Proteome of wild-type mouse cerebellum at 14 months [1-319 of 959]

Whole cerebellum was taken from 14-month-old wild-type C57BL/6 mice. These animals were the littermate controls for a knock-in model of spinocerebellar ataxia type 3 (Machado-Joseph disease), in which an expanded CAG repeat lengthens the polyglutamine tract of the deubiquitinase ataxin-3. Proteins were digested with trypsin and quantified by label-free LC-MS/MS.

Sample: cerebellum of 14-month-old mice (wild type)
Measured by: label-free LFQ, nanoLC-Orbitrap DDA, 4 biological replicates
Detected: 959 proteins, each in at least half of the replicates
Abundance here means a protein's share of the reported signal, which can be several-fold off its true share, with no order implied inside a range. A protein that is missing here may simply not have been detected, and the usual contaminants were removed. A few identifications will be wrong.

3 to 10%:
H4c1 [P62806]; Mbp [P04370].

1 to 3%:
Actb [P60710]; Atp1a2 [Q6PIE5]; Atp5f1a [Q03265]; Atp5f1b [P56480]; Ckb [Q04447]; Dpysl2 [O08553]; Gapdh [P16858]; H2az2/H2az1 [Q3THW5]; Hist1h2bp/H2bc12/H2bc4/… [Q8CGP2]; Plp1 [P60202]; Sptan1 [P16546]; Tuba1b [P05213]; Tubb4a [Q9D6F9].

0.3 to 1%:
Aco2 [Q99KI0]; Ahcyl1 [Q80SW1]; Aldoa [P05064]; Aldoc [P05063]; Atp1a1 [Q8VDN2]; Atp1a3 [Q6PIC6]; Atp1b1 [P14094]; Calb1 [P12658]; Calb2 [Q08331].
Calm1 [Q3UKW2]; Cfl1 [P18760]; Cltc [Q68FD5]; Cnp [P16330]; Cycs [P62897]; Dbi [P31786]; Dnm1 [P39053]; Eef1a1 [P10126]; Eno1 [P17182].
Eno2 [P17183]; Glul [P15105]; Got1 [P05201]; Got2 [P05202]; H1-0 [P10922]; H1-2 [P15864]; H1-4 [P43274]; H2ac12/H2aj/H2ac15/… [Q8CGP6]; H3-3a/H3-5 [P84244].
Hnrnpa2b1 [O88569]; Hspa8 [P63017]; Ina [P46660]; Ldhb [P16125]; Mdh1 [P14152]; Mdh2 [P08249]; Nefl [P08551]; Pebp1 [P70296]; Pgam1 [Q9DBJ1].
Pgk1 [P09411]; Pkm [P52480]; Ppia [P17742]; Rps27a [P62983]; Slc25a4 [P48962]; Sod1 [P08228]; Sptbn1 [Q62261]; Stxbp1 [O08599]; Syn1 [O88935].
Tpi1 [P17751]; Ywhae [P62259]; Ywhaz [P63101].

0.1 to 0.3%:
Abat [P61922]; Acat1 [Q8QZT1]; Actc1/Acta2/Acta1/… [P68033]; Ank2 [S4R2F3]; Arf1/Arf3/Arf2 [P84078]; Atp1b2 [P14231]; Atp2b2 [Q9R0K7]; Atp5f1c [Q91VR2]; Atp5pd [Q9DCX2].
Atp5pf [P97450]; Atp5po [Q9DB20]; Atp6v1a [P50516]; Atp6v1b2 [P62814]; Ca2 [P00920]; Ca8 [P28651]; Camk2b [P28652]; Ckmt1 [P30275]; Cox4i1 [P19783].
Cox5a [P12787]; Cox5b [P19536]; Cox6b1 [P56391]; Cplx2 [P84086]; Crmp1 [Q6P1J1]; Cs [Q9CZU6]; Dlat [Q8BMF4]; Dld [O08749]; Gdi1 [P50396].
Glud1 [P26443]; Gnao1 [P18872]; Gnb1 [P62874]; Gpi [P06745]; Gstm1 [P10649]; H1-5 [P43276]; Hk1 [P17710]; Hmgb1 [P63158]; Hnrnpa3 [Q8BG05].
Hnrnpk [P61979]; Hnrnpu [Q8VEK3]; Hsp90aa1 [P07901]; Hsp90ab1 [P11499]; Hspd1 [P63038]; Hspe1 [Q64433]; Idh3a [Q9D6R2]; Itpr1 [P11881]; Macroh2a1 [Q9QZQ8].
Map1a [Q9QYR6]; Map1b [P14873]; Map6 [Q7TSJ2]; Mapt [P10637]; Mif [P34884]; Ncam1 [A0A0A6YY91]; Ndrg2 [Q9QYG0]; Ndufs1 [Q91VD9]; Nefm [P08553].
Nme2 [Q01768]; Nsf [P46460]; Ogdh [Q60597]; Pcp2 [P12660]; Pcp4 [P63054]; Pdha1 [P35486]; Pdhb [Q9D051]; Pfkm [P47857]; Ppp3ca [P63328].
Prdx1 [P35700]; Prdx2 [Q61171]; Prdx5 [P99029]; Prdx6 [O08709]; Psap [Q61207]; Pygb [Q8CI94]; Rab3a [P63011]; Rtn1 [Q8K0T0]; S100b [P50114].
Sdha [Q8K2B3]; Sh3gl2 [Q62420]; Slc1a3 [P56564]; Slc25a12 [Q8BH59]; Slc25a3 [Q8VEM8]; Slc25a5 [P51881]; Snap25 [P60879]; Sptbn2 [Q68FG2]; Stip1 [Q60864].
Stx1b [P61264]; Syn2 [Q64332]; Syt1 [P46096]; Thy1 [P01831]; Tkt [P40142]; Tuba4a [P68368]; Tubb2b [Q9CWF2]; Tubb3 [Q9ERD7]; Tubb4b [P68372].
Tubb5 [P99024]; Uba1 [Q02053]; Uchl1 [Q9R0P9]; Uqcrc1 [Q9CZ13]; Uqcrc2 [Q9DB77]; Vcp [Q01853]; Vdac1 [Q60932]; Vdac2 [Q60930]; Vim [P20152].
Ywhag [P61982]; Ywhah [P68510]; Ywhaq [P68254].

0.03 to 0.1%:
Aak1 [Q3UHJ0]; Acot7 [Q91V12]; Add1 [Q9QYC0]; Akr1a1 [Q9JII6]; Aldh5a1 [Q8BWF0]; Amph [Q7TQF7]; Anp32a [O35381]; Anxa5 [P48036]; Anxa6 [P14824]; Ap2a2 [P17427]; Ap2b1 [Q9DBG3]; Ap2m1 [P84091]; Arhgdia [Q99PT1]; Asrgl1 [Q8C0M9]; Atp2a2 [O55143]; Atp5f1d [Q9D3D9]; Atp5pb [Q9CQQ7]; Atp6v0a1 [Q9Z1G4]; Atp6v0d1 [P51863].
Atp6v1e1 [P50518]; Auh [Q9JLZ3]; Bcan [Q61361]; Bin1 [O08539]; Bsn [O88737]; C1qbp [O35658]; Cadm3 [Q99N28]; Calr [P14211]; Cisd1 [Q91WS0]; Cldn11 [Q60771]; Cntn1 [P12960]; Cotl1 [Q9CQI6]; Cox6c [Q9CPQ1]; Csrp1 [P97315]; Cyc1 [Q9D0M3]; Ddah1 [Q9CWS0]; Ddx39b/Ddx39a [Q9Z1N5]; Ddx5 [Q61656]; Dlst [Q9D2G2].
Dpysl4 [O35098]; Dstn [Q9R0P5]; Dync1h1 [Q9JHU4]; Dynll2 [Q9D0M5]; Eef1a2 [P62631]; Eef2 [P58252]; Efhd2 [Q9D8Y0]; Epb41l3 [Q9WV92]; Etfa [Q99LC5]; Etfb [Q9DCW4]; Fh [P97807]; Fkbp1a [P26883]; Fth1 [P09528]; Gatd3 [Q9D172]; Gdi2 [Q61598]; Gfap [P03995]; Glo1 [Q9CPU0]; Gls [D3Z7P3]; Gnai2 [P08752].
Gnb2 [P62880]; Gpd1 [P13707]; Gpd2 [Q64521]; Gpm6a [P35802]; Gstp1/Gstp2 [P19157]; H2bu2/H2bc26/H2bc21 [Q9D2U9]; Hint1 [P70349]; Hnrnpa0 [Q9CX86]; Hnrnpc [Q9Z204]; Hnrnpd [Q60668]; Hnrnph1 [O35737]; Hnrnpl [Q8R081]; Homer3 [Q99JP6]; Hpcal1 [P62748]; Hspa4 [Q61316]; Hspa4l [P48722]; Hspa5 [P20029]; Hspa9 [P38647]; Idh3b [Q91VA7].
Igsf8 [Q8R366]; Immt [Q8CAQ8]; Ldha [P06151]; Lmnb1 [P14733]; Lmnb2 [P21619]; Mag [P20917]; Map2 [P20357]; Map4 [P27546]; Marcks [P26645]; Matr3 [Q8K310]; Mecp2 [Q9Z2D6]; Mog [Q61885]; Mtco2 [P00405]; Myh10 [Q61879]; Myl6 [Q60605]; Ncl [P09405]; Ndufa10 [Q99LC3]; Ndufa4 [Q62425]; Ndufa8 [Q9DCJ5].
Ndufab1 [Q9CR21]; Ndufs3 [Q9DCT2]; Ndufs6 [P52503]; Ndufv1 [Q91YT0]; Nefh [P19246]; Nfasc [Q810U3]; Nono [Q99K48]; Nptn [P97300]; Ogdhl [E9Q7L0]; Oxct1 [Q9D0K2]; Pacsin1 [Q61644]; Park7 [Q99LX0]; Pdia3 [P27773]; Pfn1 [P62962]; Ppp2r1a [Q76MZ3]; Prkcg [P63318]; Psip1 [Q99JF8]; Pvalb [P32848]; Qdpr [Q8BVI4].
Rab1a [P62821]; Rab6a [P35279]; Rac1/Rac3/Rac2 [P63001]; Ran/Rasl2-9 [P62827]; Rida [P52760]; Rph3a [P47708]; Rtn4 [Q99P72]; Scrn1 [Q9CZC8]; Septin11 [Q8C1B7]; Septin5 [Q9Z2Q6]; Septin7 [O55131]; Sfpq [Q8VIJ6]; Sirpa [P97797]; Sirt2 [Q8VDQ8]; Slc12a5 [Q91V14]; Slc1a2 [P43006]; Slc4a4 [E9Q8N8]; Snap91 [Q61548]; Snca [O55042].
Sncb [Q91ZZ3]; Sod2 [P09671]; Sucla2 [Q9Z2I9]; Suclg1 [Q9WUM5]; Synj1 [Q8CHC4]; Syp [Q62277]; Syt2 [P46097]; Tagln3 [Q9R1Q8]; Taldo1 [Q93092]; Tnr [Q8BYI9]; Tpm3 [D3Z6I8]; Tuba1a/Tuba3a [P68369]; Tufm [Q8BFR5]; Ube2n [P61089]; Uqcrb [Q9D855]; Uqcrfs1 [Q9CR68]; Vamp2 [P63044]; Vcan [Q62059]; Vdac3 [Q60931].
Vsnl1 [P62761]; Ywhab [Q9CQV8].

Myelin basic protein and proteolipid protein rank near the top, reflecting the heavily myelinated cerebellar white matter. Calbindin, typical of Purkinje cells, and calretinin are prominent alongside glycolytic and mitochondrial enzymes.